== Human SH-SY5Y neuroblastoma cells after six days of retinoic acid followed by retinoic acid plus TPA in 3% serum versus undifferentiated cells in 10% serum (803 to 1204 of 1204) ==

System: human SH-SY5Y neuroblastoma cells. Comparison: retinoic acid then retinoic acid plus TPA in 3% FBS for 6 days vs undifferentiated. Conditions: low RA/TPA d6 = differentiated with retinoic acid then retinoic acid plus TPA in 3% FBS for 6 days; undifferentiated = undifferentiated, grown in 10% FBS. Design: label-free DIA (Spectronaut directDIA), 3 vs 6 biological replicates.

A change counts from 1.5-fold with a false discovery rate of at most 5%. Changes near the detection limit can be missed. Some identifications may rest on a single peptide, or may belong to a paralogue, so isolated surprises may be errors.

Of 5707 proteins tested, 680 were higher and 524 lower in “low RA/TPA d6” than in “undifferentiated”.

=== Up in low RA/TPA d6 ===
Gene name	Description	Factor	Replicates agreeing	q
FKBP1B	Peptidyl-prolyl cis-trans isomerase FKBP1B	1.9x	3/3	0.02
OS9	Protein OS-9	1.9x	3/3	0.03
NRAS	GTPase NRas	1.9x	3/3	0.01
RUFY3	Protein RUFY3	1.9x	3/3	0.0001
UQCC1	Ubiquinol-cytochrome c reductase complex assembly factor 1	1.9x	3/3	0.02
NDUFAF7	Protein arginine methyltransferase NDUFAF7, mitochondrial	1.9x	3/3	0.03
ETHE1	Persulfide dioxygenase ETHE1, mitochondrial	1.9x	3/3	0.03
DPCD	Protein DPCD	1.9x	3/3	0.02
CCDC90B	Coiled-coil domain-containing protein 90B, mitochondrial	1.9x	3/3	0.03
ACSS2	Acetyl-coenzyme A synthetase, cytoplasmic	1.9x	3/3	0.02
GCA	Grancalcin	1.9x	3/3	0.0009
NAPB	Beta-soluble NSF attachment protein	1.9x	3/3	0.0005
PDIA4	Protein disulfide-isomerase A4	1.9x	3/3	0.001
MFF	Mitochondrial fission factor	1.9x	3/3	0.03
GNB2	Guanine nucleotide-binding protein G(I)/G(S)/G(T) subunit beta-2	1.9x	3/3	0.0007
CYC1	Cytochrome c1, heme protein, mitochondrial	1.9x	3/3	0.01
HSD17B11	Estradiol 17-beta-dehydrogenase 11	1.9x	3/3	0.03
SDF2	Stromal cell-derived factor 2	1.9x	3/3	0.003
HSP90B1	Endoplasmin	1.9x	3/3	0.001
MGMT	Methylated-DNA--protein-cysteine methyltransferase	1.9x	3/3	0.007
WDR44	WD repeat-containing protein 44	1.9x	3/3	0.0009
DAB2IP	Disabled homolog 2-interacting protein	1.9x	3/3	0.03
RP1	Oxygen-regulated protein 1	1.9x	3/3	0.02
RCN3	Reticulocalbin-3	1.9x	3/3	0.002
SAR1B	Small COPII coat GTPase SAR1B	1.9x	3/3	0.04
SORBS3	Vinexin	1.9x	3/3	0.02
EMC1	ER membrane protein complex subunit 1	1.9x	3/3	0.002
ARL8A	ADP-ribosylation factor-like protein 8A	1.9x	3/3	0.001
CPT2	Carnitine O-palmitoyltransferase 2, mitochondrial	1.9x	3/3	0.02
SLC25A4	ADP/ATP translocase 1	1.9x	3/3	0.0007
NSDHL	Sterol-4-alpha-carboxylate 3-dehydrogenase, decarboxylating	1.9x	3/3	0.006
NQO2	Ribosyldihydronicotinamide dehydrogenase [quinone]	1.9x	3/3	0.02
PON2	Serum paraoxonase/arylesterase 2	1.9x	3/3	0.02
ANXA6	Annexin A6	1.9x	3/3	0.001
ACYP1	Acylphosphatase-1	1.9x	3/3	0.0007
STIM1	Stromal interaction molecule 1	1.9x	3/3	0.05
DLST	Dihydrolipoyllysine-residue succinyltransferase component of 2-oxoglutarate dehydrogenase complex, mitochondrial	1.9x	3/3	0.006
QDPR	Dihydropteridine reductase	1.9x	3/3	0.0002
SIRT5	NAD-dependent protein deacylase sirtuin-5, mitochondrial	1.9x	3/3	0.0006
CNP	2',3'-cyclic-nucleotide 3'-phosphodiesterase	1.9x	3/3	0.001
GLB1	Beta-galactosidase	1.9x	3/3	0.01
EHBP1L1	EH domain-binding protein 1-like protein 1	1.9x	3/3	0.02
RRBP1	Ribosome-binding protein 1	1.9x	3/3	0.009
CNPY4	Protein canopy homolog 4	1.9x	3/3	0.02
MBOAT7	Membrane-bound acylglycerophosphatidylinositol O-acyltransferase MBOAT7	1.8x	3/3	0.03
OGDH	2-oxoglutarate dehydrogenase complex component E1	1.8x	3/3	0.03
POLG	DNA polymerase subunit gamma-1	1.8x	3/3	0.05
EFNB3	Ephrin-B3	1.8x	3/3	0.03
HMGCL	Hydroxymethylglutaryl-CoA lyase, mitochondrial	1.8x	3/3	0.02
MAPRE3	Microtubule-associated protein RP/EB family member 3	1.8x	3/3	0.0004
MELTF	Melanotransferrin	1.8x	3/3	0.04
SEC11A	Signal peptidase complex catalytic subunit SEC11A	1.8x	3/3	0.01
METTL26	Methyltransferase-like 26	1.8x	3/3	0.006
RTL8C	Retrotransposon Gag-like protein 8C	1.8x	3/3	0.003
SEZ6L2	Seizure 6-like protein 2	1.8x	3/3	0.0004
NISCH	Nischarin	1.8x	3/3	0.04
ECH1	Delta(3,5)-Delta(2,4)-dienoyl-CoA isomerase, mitochondrial	1.8x	3/3	0.01
MYO6	Unconventional myosin-VI	1.8x	3/3	0.01
MMP15	Matrix metalloproteinase-15	1.8x	3/3	0.03
CHMP1B	Charged multivesicular body protein 1b	1.8x	3/3	0.006
HOMER3	Homer protein homolog 3	1.8x	3/3	0.03
CELF3	CUGBP Elav-like family member 3	1.8x	3/3	0.003
EXD2	Exonuclease 3'-5' domain-containing protein 2	1.8x	3/3	0.02
XPNPEP1	Xaa-Pro aminopeptidase 1	1.8x	3/3	0.0004
PDHX	Pyruvate dehydrogenase protein X component, mitochondrial	1.8x	3/3	0.04
TIMM22	Mitochondrial import inner membrane translocase subunit Tim22	1.8x	3/3	0.04
MCAM	Cell surface glycoprotein MUC18	1.8x	3/3	0.02
RNF213	E3 ubiquitin-protein ligase RNF213	1.8x	3/3	0.003
CPT1A	Carnitine O-palmitoyltransferase 1, liver isoform	1.8x	3/3	0.003
PCCB	Propionyl-CoA carboxylase beta chain, mitochondrial	1.8x	3/3	0.03
MRPS10	Small ribosomal subunit protein uS10m	1.8x	3/3	0.03
CORO7-PAM16	Coronin	1.8x	3/3	0.0006
RAB3C	Ras-related protein Rab-3C	1.8x	3/3	0.0006
DLG5	Disks large homolog 5	1.8x	3/3	0.03
SOD2	Superoxide dismutase [Mn], mitochondrial	1.8x	3/3	0.03
AKAP8L	A-kinase anchor protein 8-like	1.8x	3/3	0.003
ATP9A	Probable phospholipid-transporting ATPase IIA	1.8x	3/3	0.03
RAB23	Ras-related protein Rab-23	1.8x	3/3	0.02
PDIA6	Protein disulfide-isomerase A6	1.8x	3/3	0.003
RBM20	RNA-binding protein 20	1.8x	3/3	0.02
CTSA	Lysosomal protective protein	1.8x	3/3	0.02
HSDL1	Inactive hydroxysteroid dehydrogenase-like protein 1	1.8x	3/3	0.002
FLOT1	Flotillin-1	1.8x	3/3	0.002
DMAC2	Distal membrane-arm assembly complex protein 2	1.8x	3/3	0.01
ARMC8	Armadillo repeat-containing protein 8	1.8x	3/3	0.03
FBXO39	F-box only protein 39	1.8x	3/3	0.002
GAA	Lysosomal alpha-glucosidase	1.8x	3/3	0.02
ETFDH	Electron transfer flavoprotein-ubiquinone oxidoreductase, mitochondrial	1.7x	3/3	0.05
LPCAT1	Lysophosphatidylcholine acyltransferase 1	1.7x	3/3	0.02
SYN1	Synapsin-1	1.7x	3/3	0.02
VARS2	Valine--tRNA ligase	1.7x	3/3	0.04
NOL3	Nucleolar protein 3	1.7x	3/3	0.03
ERO1A	ERO1-like protein alpha	1.7x	3/3	0.003
UGGT1	UDP-glucose:glycoprotein glucosyltransferase 1	1.7x	3/3	0.001
VPS8	Vacuolar protein sorting-associated protein 8 homolog	1.7x	3/3	0.02
PAM	Peptidyl-glycine alpha-amidating monooxygenase	1.7x	3/3	0.01
NEDD8-MDP1	NEDD8-MDP1 readthrough	1.7x	3/3	0.05
PCYT2	Ethanolamine-phosphate cytidylyltransferase	1.7x	3/3	0.001
SNX7	Sorting nexin-7	1.7x	3/3	0.02
DUSP3	Dual specificity protein phosphatase 3	1.7x	3/3	0.007
ASAH1	Acid ceramidase	1.7x	3/3	0.04
CD59	CD59 glycoprotein	1.7x	3/3	0.01
POLG2	DNA polymerase subunit gamma-2	1.7x	3/3	0.04
HECTD4	Probable E3 ubiquitin-protein ligase HECTD4	1.7x	3/3	0.04
SNX9	Sorting nexin-9	1.7x	3/3	0.002
FNBP1	Formin-binding protein 1	1.7x	3/3	0.01
ECI1	Enoyl-CoA delta isomerase 1, mitochondrial	1.7x	3/3	0.01
COX7A2	Cytochrome c oxidase subunit 7A2, mitochondrial	1.7x	3/3	0.01
HDHD3	Haloacid dehalogenase-like hydrolase domain-containing protein 3	1.7x	3/3	0.02
GLA	Alpha-galactosidase A	1.7x	3/3	0.01
ATP2B1	Plasma membrane calcium-transporting ATPase 1	1.7x	3/3	0.03
VPS52	Vacuolar protein sorting-associated protein 52 homolog	1.7x	3/3	0.01
ERI1	3'-5' exoribonuclease 1	1.7x	3/3	0.01
SURF1	Surfeit locus protein 1	1.7x	3/3	0.009
COLGALT1	Procollagen galactosyltransferase 1	1.7x	3/3	0.001
BCAR1	Breast cancer anti-estrogen resistance protein 1	1.7x	3/3	0.01
AAK1	AP2-associated protein kinase 1	1.7x	3/3	0.0003
MXRA7	Matrix-remodeling-associated protein 7	1.7x	3/3	0.003
P4HB	Protein disulfide-isomerase	1.7x	3/3	0.003
SEC24D	Protein transport protein Sec24D	1.7x	3/3	0.002
FDFT1	Squalene synthase	1.7x	3/3	0.005
STXBP1	Syntaxin-binding protein 1	1.7x	3/3	0.0003
ACAD9	Complex I assembly factor ACAD9, mitochondrial	1.7x	3/3	0.02
CNPY2	Protein canopy homolog 2	1.7x	3/3	0.02
GUK1	Guanylate kinase	1.7x	3/3	0.003
ZNF318	Zinc finger protein 318	1.7x	3/3	0.05
PTGR2	Prostaglandin reductase 2	1.7x	3/3	0.001
PDXK	Pyridoxal kinase	1.7x	3/3	0.04
APOOL	MICOS complex subunit MIC27	1.7x	3/3	0.04
DCAF8	DDB1- and CUL4-associated factor 8	1.7x	3/3	0.02
COMMD5	COMM domain-containing protein 5	1.7x	3/3	0.01
HTRA2	Serine protease HTRA2, mitochondrial	1.7x	3/3	0.02
PPFIA3	Liprin-alpha-3	1.7x	3/3	0.003
NDRG2	Protein NDRG2	1.7x	3/3	0.004
NENF	Neudesin	1.7x	3/3	0.004
MLYCD	Malonyl-CoA decarboxylase, mitochondrial	1.7x	3/3	0.02
ZC3H7B	Zinc finger CCCH domain-containing protein 7B	1.7x	3/3	0.03
CNNM3	Metal transporter CNNM3	1.7x	3/3	0.005
MADD	MAP kinase-activating death domain protein	1.7x	3/3	0.04
CDH2	Cadherin-2	1.7x	3/3	0.006
RUNDC3A	RUN domain-containing protein 3A	1.7x	3/3	0.0006
PPM1E	Protein phosphatase 1E	1.7x	3/3	0.002
HK1	Hexokinase-1	1.7x	3/3	0.008
ANTXR1	Anthrax toxin receptor 1	1.7x	3/3	0.01
GOLM1	Golgi membrane protein 1	1.7x	3/3	0.04
PRKAG1	5'-AMP-activated protein kinase subunit gamma-1	1.7x	3/3	0.002
RAB6B	Ras-related protein Rab-6B	1.7x	3/3	0.003
FOXRED1	FAD-dependent oxidoreductase domain-containing protein 1	1.7x	3/3	0.02
DMXL2	DmX-like protein 2	1.7x	3/3	0.02
NCALD	Neurocalcin-delta	1.7x	3/3	0.03
ELMOD2	ELMO domain-containing protein 2	1.7x	3/3	0.03
RRAS	Ras-related protein R-Ras	1.7x	3/3	0.01
CHID1	Chitinase domain-containing protein 1	1.6x	3/3	0.002
DDX51	ATP-dependent RNA helicase DDX51	1.6x	3/3	0.02
HSPB1	Heat shock protein beta-1	1.6x	3/3	0.0003
DDAH2	Putative hydrolase DDAH2	1.6x	3/3	0.0007
RFX5	DNA-binding protein RFX5	1.6x	3/3	0.04
KBTBD2	Kelch repeat and BTB domain-containing protein 2	1.6x	3/3	0.006
LRRC4B	Leucine-rich repeat-containing protein 4B	1.6x	3/3	0.03
GGPS1	Geranylgeranyl pyrophosphate synthase	1.6x	3/3	0.006
ELAVL3	ELAV-like protein 3	1.6x	3/3	0.0007
NDUFA3	NADH dehydrogenase [ubiquinone] 1 alpha subcomplex subunit 3	1.6x	3/3	0.03
GBA1	Lysosomal acid glucosylceramidase	1.6x	3/3	0.006
NIPSNAP1	Protein NipSnap homolog 1	1.6x	3/3	0.03
TMED5	Transmembrane emp24 domain-containing protein 5	1.6x	3/3	0.01
SFXN1	Sideroflexin-1	1.6x	3/3	0.01
AP2A2	AP-2 complex subunit alpha-2	1.6x	3/3	0.0006
EMC4	ER membrane protein complex subunit 4	1.6x	3/3	0.002
NPTN	Neuroplastin	1.6x	3/3	0.03
RNPEP	Aminopeptidase B	1.6x	3/3	0.0005
GNB1	Guanine nucleotide-binding protein G(I)/G(S)/G(T) subunit beta-1	1.6x	3/3	0.002
GPX7	Glutathione peroxidase 7	1.6x	3/3	0.02
CPNE1	Copine-1	1.6x	3/3	0.001
NBEA	Neurobeachin	1.6x	3/3	0.01
NDUFA10	NADH dehydrogenase [ubiquinone] 1 alpha subcomplex subunit 10, mitochondrial	1.6x	3/3	0.02
CAP2	Adenylyl cyclase-associated protein 2	1.6x	3/3	0.04
BDH1	D-beta-hydroxybutyrate dehydrogenase, mitochondrial	1.6x	3/3	0.008
CTNNB1	Catenin beta-1	1.6x	3/3	0.001
GMPPA	Mannose-1-phosphate guanylyltransferase regulatory subunit alpha	1.6x	3/3	0.007
PRKCSH	Glucosidase 2 subunit beta	1.6x	3/3	0.004
GLUD1	Glutamate dehydrogenase 1, mitochondrial	1.6x	3/3	0.03
DCTN5	Dynactin subunit 5	1.6x	3/3	0.02
TCF25	Ribosome quality control complex subunit TCF25	1.6x	3/3	0.04
IDH3B	Isocitrate dehydrogenase [NAD] subunit beta, mitochondrial	1.6x	3/3	0.01
ATP6V0D1	V-type proton ATPase subunit d 1	1.6x	3/3	0.0007
ANXA7	Annexin A7	1.6x	3/3	0.0005
HTT	Huntingtin	1.6x	3/3	0.004
NECAP1	Adaptin ear-binding coat-associated protein 1	1.6x	3/3	0.01
ARMC9	LisH domain-containing protein ARMC9	1.6x	3/3	0.04
MTCL2	Microtubule cross-linking factor 2	1.6x	3/3	0.03
TFB1M	Dimethyladenosine transferase 1, mitochondrial	1.6x	3/3	0.006
DOCK9	Dedicator of cytokinesis protein 9	1.6x	3/3	0.02
DYNLL2	Dynein light chain 2, cytoplasmic	1.6x	3/3	0.01
FAM177A1	Protein FAM177A1	1.6x	3/3	0.02
TMED7	Transmembrane emp24 domain-containing protein 7	1.6x	3/3	0.01
RAB4B	Ras-related protein Rab-4B	1.6x	3/3	0.02
QPRT	Nicotinate-nucleotide pyrophosphorylase [carboxylating]	1.6x	3/3	0.005
VPS33B	Vacuolar protein sorting-associated protein 33B	1.6x	3/3	0.009
ACOT13	Acyl-coenzyme A thioesterase 13	1.6x	3/3	0.02
CHST14	Carbohydrate sulfotransferase 14	1.6x	3/3	0.03
ACP2	Lysosomal acid phosphatase	1.6x	3/3	0.009
SSR4	Translocon-associated protein subunit delta	1.6x	3/3	0.01
DGKA	Diacylglycerol kinase alpha	1.6x	3/3	0.03
LRRFIP2	Leucine-rich repeat flightless-interacting protein 2	1.6x	3/3	0.002
PYCR2	Pyrroline-5-carboxylate reductase 2	1.6x	3/3	0.03
CTNNA2	Catenin alpha-2	1.6x	3/3	0.008
OSGEPL1	tRNA N6-adenosine threonylcarbamoyltransferase, mitochondrial	1.6x	3/3	0.01
GORASP1	Golgi reassembly-stacking protein 1	1.6x	3/3	0.05
ERP29	Endoplasmic reticulum resident protein 29	1.6x	3/3	0.003
SH3GLB1	Endophilin-B1	1.6x	3/3	0.002
ABHD10	Palmitoyl-protein thioesterase ABHD10, mitochondrial	1.6x	3/3	0.04
GANAB	Neutral alpha-glucosidase AB	1.6x	3/3	0.005
NF1	Neurofibromin	1.6x	3/3	0.006
NDUFB5	NADH dehydrogenase [ubiquinone] 1 beta subcomplex subunit 5, mitochondrial	1.6x	3/3	0.04
RCN2	Reticulocalbin-2	1.6x	3/3	0.006
MAP2K4	Dual specificity mitogen-activated protein kinase kinase 4	1.6x	3/3	0.01
GSTZ1	Maleylacetoacetate isomerase	1.6x	3/3	0.02
TES	Testin	1.6x	3/3	0.0003
TRAPPC3	Trafficking protein particle complex subunit 3	1.6x	3/3	0.03
ACO1	Cytoplasmic aconitate hydratase	1.6x	3/3	0.004
FMNL2	Formin-like protein 2	1.6x	3/3	0.03
IRF2BPL	Probable E3 ubiquitin-protein ligase IRF2BPL	1.6x	3/3	0.02
BLOC1S3	Biogenesis of lysosome-related organelles complex 1 subunit 3	1.6x	3/3	0.04
TAGLN2	Transgelin-2	1.6x	3/3	0.002
NLGN4X/NLGN4Y	Neuroligin-4, X-linked	1.6x	3/3	0.02
VASP	Vasodilator-stimulated phosphoprotein	1.6x	3/3	0.0008
HSPA2	Heat shock-related 70 kDa protein 2	1.6x	3/3	0.002
PLPPR4	Phospholipid phosphatase-related protein type 4	1.6x	3/3	0.03
IFT74	Intraflagellar transport protein 74 homolog	1.6x	3/3	0.03
CTSB	Cathepsin B	1.6x	3/3	0.03
CLIC1	Chloride intracellular channel protein 1	1.6x	3/3	0.002
IAH1	Isoamyl acetate-hydrolyzing esterase 1 homolog	1.6x	3/3	0.002
PTPN9	Tyrosine-protein phosphatase non-receptor type 9	1.6x	3/3	0.01
MAVS	Mitochondrial antiviral-signaling protein	1.5x	3/3	0.03
DDAH1	N(G),N(G)-dimethylarginine dimethylaminohydrolase 1	1.5x	3/3	0.001
PLD3	5'-3' exonuclease PLD3	1.5x	3/3	0.02
CRTAP	Cartilage-associated protein	1.5x	3/3	0.04
KTN1	Kinectin	1.5x	3/3	0.03
CPNE2	Copine-2	1.5x	3/3	0.01
TOR1B	Torsin-1B	1.5x	3/3	0.04
SUMF2	Inactive C-alpha-formylglycine-generating enzyme 2	1.5x	3/3	0.004
TOM1	Target of Myb1 membrane trafficking protein	1.5x	3/3	0.02
AP3S2	AP-3 complex subunit sigma-2	1.5x	3/3	0.01
AK3	GTP:AMP phosphotransferase AK3, mitochondrial	1.5x	3/3	0.04
GAB2	GRB2-associated-binding protein 2	1.5x	3/3	0.003
TMX3	Protein disulfide-isomerase TMX3	1.5x	3/3	0.01
RAB3A	Ras-related protein Rab-3A	1.5x	3/3	0.003
POGLUT3	Protein O-glucosyltransferase 3	1.5x	3/3	0.01
PURA	Transcriptional activator protein Pur-alpha	1.5x	3/3	0.007
ABCB6	ATP-binding cassette sub-family B member 6	1.5x	3/3	0.02
C8orf82	UPF0598 protein C8orf82	1.5x	3/3	0.03
NADK2	NAD kinase 2, mitochondrial	1.5x	3/3	0.03
SCCPDH	Saccharopine dehydrogenase-like oxidoreductase	1.5x	3/3	0.007
ERLIN2	Erlin-2	1.5x	3/3	0.003
UQCRB	Cytochrome b-c1 complex subunit 7	1.5x	3/3	0.02
ADPGK	ADP-dependent glucokinase	1.5x	3/3	0.02
NDUFA8	NADH dehydrogenase [ubiquinone] 1 alpha subcomplex subunit 8	1.5x	3/3	0.04
ATP5PF	ATP synthase peripheral stalk subunit F6, mitochondrial	1.5x	3/3	0.03
NDUFS8	NADH dehydrogenase [ubiquinone] iron-sulfur protein 8, mitochondrial	1.5x	3/3	0.02
CTNNA1	Catenin alpha-1	1.5x	3/3	0.007
NAXE	NAD(P)H-hydrate epimerase	1.5x	3/3	0.009
PPP1R9A	Neurabin-1	1.5x	3/3	0.03
SUCLA2	Succinate--CoA ligase [ADP-forming] subunit beta, mitochondrial	1.5x	3/3	0.03
SPTLC2	Serine palmitoyltransferase 2	1.5x	3/3	0.02
HDAC4	Histone deacetylase 4	1.5x	3/3	0.01
PDPR	Pyruvate dehydrogenase phosphatase regulatory subunit, mitochondrial	1.5x	3/3	0.05
HADHB	Trifunctional enzyme subunit beta, mitochondrial	1.5x	3/3	0.006
BASP1	Brain acid soluble protein 1	1.5x	3/3	0.001
GDI1	Rab GDP dissociation inhibitor alpha	1.5x	3/3	0.003
WAS	Actin nucleation-promoting factor WAS	1.5x	3/3	0.006
FN3K	Fructosamine-3-kinase	1.5x	3/3	0.004
DNAJC11	DnaJ homolog subfamily C member 11	1.5x	3/3	0.003
CASP3	Caspase-3	1.5x	3/3	0.001
TRAPPC1	Trafficking protein particle complex subunit 1	1.5x	3/3	0.02
DLAT	Dihydrolipoyllysine-residue acetyltransferase component of pyruvate dehydrogenase complex, mitochondrial	1.5x	3/3	0.05
STXBP3	Syntaxin-binding protein 3	1.5x	3/3	0.02
UFSP2	Ufm1-specific protease 2	1.5x	3/3	0.03
ALCAM	CD166 antigen	1.5x	3/3	0.01
PRCP	Lysosomal Pro-X carboxypeptidase	1.5x	3/3	0.03

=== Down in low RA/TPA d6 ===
Symbol	Protein	Factor	Replicates agreeing	q
HIRIP3	HIRA-interacting protein 3	1.6x	3/3	0.01
GIGYF2	GRB10-interacting GYF protein 2	1.6x	3/3	0.002
RPS3A	Small ribosomal subunit protein eS1	1.6x	3/3	0.004
CSDE1	Cold shock domain-containing protein E1	1.6x	3/3	0.002
BRIX1	Ribosome biogenesis protein BRX1 homolog	1.6x	3/3	0.002
LRRC40	Leucine-rich repeat-containing protein 40	1.6x	3/3	0.0006
RPL4	Large ribosomal subunit protein uL4	1.6x	3/3	0.002
EIF5A	Eukaryotic translation initiation factor 5A-1	1.6x	3/3	0.001
UFC1	Ubiquitin-fold modifier-conjugating enzyme 1	1.6x	3/3	0.002
CUX1	Homeobox protein cut-like 1	1.6x	3/3	0.0007
MAPK1	Mitogen-activated protein kinase 1	1.6x	3/3	0.007
BSG	Basigin	1.6x	3/3	0.003
SUMO1	Small ubiquitin-related modifier 1	1.6x	3/3	0.002
NOL6	Nucleolar protein 6	1.6x	3/3	0.003
MTA1	Metastasis-associated protein MTA1	1.6x	3/3	0.002
EXOSC5	Exosome complex component RRP46	1.6x	3/3	0.05
SURF6	Surfeit locus protein 6	1.6x	3/3	0.003
MRTO4	mRNA turnover protein 4 homolog	1.6x	3/3	0.002
RPL10	Large ribosomal subunit protein uL16	1.6x	3/3	0.005
NCDN	Neurochondrin	1.6x	3/3	0.003
LSM14A	Protein LSM14 homolog A	1.6x	3/3	0.006
SPIN2A/SPIN2B	Spindlin-2A	1.6x	3/3	0.008
GTF2F1	General transcription factor IIF subunit 1	1.6x	3/3	0.004
PPID	Peptidyl-prolyl cis-trans isomerase D	1.6x	3/3	0.001
HMGB1	High mobility group protein B1	1.6x	3/3	0.007
CDC123	Translation initiation factor eIF2 assembly protein	1.6x	3/3	0.008
MIER1	Mesoderm induction early response protein 1	1.6x	3/3	0.02
NAA40	N-alpha-acetyltransferase 40	1.6x	3/3	0.04
EIF6	Eukaryotic translation initiation factor 6	1.6x	3/3	0.002
RPL23A	Large ribosomal subunit protein uL23	1.6x	3/3	0.002
CENPF	Centromere protein F	1.6x	3/3	0.003
ZBTB33	Transcriptional regulator Kaiso	1.6x	3/3	0.02
MAX	Protein max	1.6x	3/3	0.001
SMARCA4	SWI/SNF-related matrix-associated actin-dependent regulator of chromatin subfamily A member 4	1.6x	3/3	0.03
PHF10	PHD finger protein 10	1.6x	3/3	0.02
CAT	Catalase	1.6x	3/3	0.02
NQO1	NAD(P)H dehydrogenase [quinone] 1	1.6x	3/3	0.004
FAU	Ubiquitin-like FUBI-ribosomal protein eS30 fusion protein	1.6x	3/3	0.008
UBE2E1	Ubiquitin-conjugating enzyme E2 E1	1.6x	3/3	0.006
BMS1	Ribosome biogenesis protein BMS1 homolog	1.6x	3/3	0.009
TOP1	DNA topoisomerase 1	1.6x	3/3	0.02
AARSD1	Alanyl-tRNA editing protein Aarsd1	1.6x	3/3	0.02
RPL5	Large ribosomal subunit protein uL18	1.6x	3/3	0.003
NRDC	Nardilysin	1.6x	3/3	0.001
SCARB1	Scavenger receptor class B member 1	1.6x	3/3	0.05
RPL37	Large ribosomal subunit protein eL37	1.6x	3/3	0.01
GART	Trifunctional purine biosynthetic protein adenosine-3	1.6x	3/3	0.0003
EIF4A1	Eukaryotic initiation factor 4A-I	1.6x	3/3	0.0007
RCC1	Regulator of chromosome condensation	1.6x	3/3	0.009
EDF1	Endothelial differentiation-related factor 1	1.6x	3/3	0.01
EIF1AX	Eukaryotic translation initiation factor 1A, X-chromosomal	1.6x	3/3	0.01
SAFB2	Scaffold attachment factor B2	1.6x	3/3	0.004
RPL17	Large ribosomal subunit protein uL22	1.6x	3/3	0.01
DKC1	H/ACA ribonucleoprotein complex subunit DKC1	1.6x	3/3	0.02
QKI	KH domain-containing RNA-binding protein QKI	1.6x	3/3	0.001
SYAP1	Synapse-associated protein 1	1.6x	3/3	0.002
PFAS	Phosphoribosylformylglycinamidine synthase	1.6x	3/3	0.002
CDK1	Cyclin-dependent kinase 1	1.6x	3/3	0.001
SLC11A2	Natural resistance-associated macrophage protein 2	1.6x	3/3	0.03
IMP4	U3 small nucleolar ribonucleoprotein protein IMP4	1.6x	3/3	0.01
ECHDC1	Ethylmalonyl-CoA decarboxylase	1.6x	3/3	0.01
PLS3	Plastin-3	1.6x	3/3	0.005
MCM2	DNA replication licensing factor MCM2	1.6x	3/3	0.01
RPL23	Large ribosomal subunit protein uL14	1.6x	3/3	0.003
INTS3	Integrator complex subunit 3	1.5x	3/3	0.01
DYM	Dymeclin	1.5x	3/3	0.04
ERCC6L	DNA excision repair protein ERCC-6-like	1.5x	3/3	0.01
PDGFRB	Platelet-derived growth factor receptor beta	1.5x	3/3	0.03
TTF1	Transcription termination factor 1	1.5x	3/3	0.03
CC2D2B	Protein CC2D2B	1.5x	3/3	0.04
GNG4	Guanine nucleotide-binding protein G(I)/G(S)/G(O) subunit gamma-4	1.5x	3/3	0.03
PPP2R2A	Serine/threonine-protein phosphatase 2A 55 kDa regulatory subunit B alpha isoform	1.5x	3/3	0.006
MSI1	RNA-binding protein Musashi homolog 1	1.5x	3/3	0.05
COA7	Cytochrome c oxidase assembly factor 7	1.5x	3/3	0.03
HSPA8	Heat shock cognate 71 kDa protein	1.5x	3/3	0.0009
EHMT1	Histone-lysine N-methyltransferase EHMT1	1.5x	3/3	0.002
SRP14	Signal recognition particle 14 kDa protein	1.5x	3/3	0.002
EIF3C	Eukaryotic translation initiation factor 3 subunit C	1.5x	3/3	0.002
LUC7L3	Luc7-like protein 3	1.5x	3/3	0.002
UTP18	U3 small nucleolar RNA-associated protein 18 homolog	1.5x	3/3	0.01
EEF2	Elongation factor 2	1.5x	3/3	0.001
PDCD5	Programmed cell death protein 5	1.5x	3/3	0.001
SMARCD1	SWI/SNF-related matrix-associated actin-dependent regulator of chromatin subfamily D member 1	1.5x	3/3	0.007
NVL	Nuclear valosin-containing protein-like	1.5x	3/3	0.02
NCL	Nucleolin	1.5x	3/3	0.006
EIF3I	Eukaryotic translation initiation factor 3 subunit I	1.5x	3/3	0.0009
SAAL1	Protein SAAL1	1.5x	3/3	0.005
RPL14	Large ribosomal subunit protein eL14	1.5x	3/3	0.02
ZNF280C	Zinc finger protein 280C	1.5x	3/3	0.01
RPL32	Large ribosomal subunit protein eL32	1.5x	3/3	0.003
DDX19A	ATP-dependent RNA helicase DDX19A	1.5x	3/3	0.001
PDCD4	Programmed cell death protein 4	1.5x	3/3	0.002
TXLNG	Gamma-taxilin	1.5x	3/3	0.009
MPRIP	Myosin phosphatase Rho-interacting protein	1.5x	3/3	0.004
FABP5	Fatty acid-binding protein 5	1.5x	3/3	0.006
RPS9	Small ribosomal subunit protein uS4	1.5x	3/3	0.008
GPN1	GPN-loop GTPase 1	1.5x	3/3	0.007
RPS14	Small ribosomal subunit protein uS11	1.5x	3/3	0.002
GEMIN6	Gem-associated protein 6	1.5x	3/3	0.0009
UBE2O	(E3-independent) E2 ubiquitin-conjugating enzyme	1.5x	3/3	0.001
PDLIM4	PDZ and LIM domain protein 4	1.5x	3/3	0.02
SUMO2	Small ubiquitin-related modifier 2	1.5x	3/3	0.005
HGH1	Protein HGH1 homolog	1.5x	3/3	0.006
PNISR	Arginine/serine-rich protein PNISR	1.5x	3/3	0.01
RPS10	Small ribosomal subunit protein eS10	1.5x	3/3	0.02
PDLIM5	PDZ and LIM domain protein 5	1.5x	3/3	0.002
ABCE1	ATP-binding cassette sub-family E member 1	1.5x	3/3	0.009
RPS2	Small ribosomal subunit protein uS5	1.5x	3/3	0.004
EIF3B	Eukaryotic translation initiation factor 3 subunit B	1.5x	3/3	0.002
IPO8	Importin-8	1.5x	3/3	0.04
WDR70	WD repeat-containing protein 70	1.5x	3/3	0.005
TRIM67	Tripartite motif-containing protein 67	1.5x	3/3	0.01
SMARCAD1	SWI/SNF-related matrix-associated actin-dependent regulator of chromatin subfamily A containing DEAD/H box 1	1.5x	3/3	0.003
EPHB2	Ephrin type-B receptor 2	1.5x	3/3	0.02
CHN1	N-chimaerin	1.5x	3/3	0.01
CDK2	Cyclin-dependent kinase 2	1.5x	3/3	0.01
BID	BH3-interacting domain death agonist	1.5x	3/3	0.001
UBR7	Putative E3 ubiquitin-protein ligase UBR7	1.5x	3/3	0.004
TSPYL5	Testis-specific Y-encoded-like protein 5	1.5x	3/3	0.01
SETMAR	Histone-lysine N-methyltransferase SETMAR	1.5x	3/3	0.03
YTHDF2	YTH domain-containing family protein 2	1.5x	3/3	0.001
PEPD	Xaa-Pro dipeptidase	1.5x	3/3	0.003
DDX5	Probable ATP-dependent RNA helicase DDX5	1.5x	3/3	0.009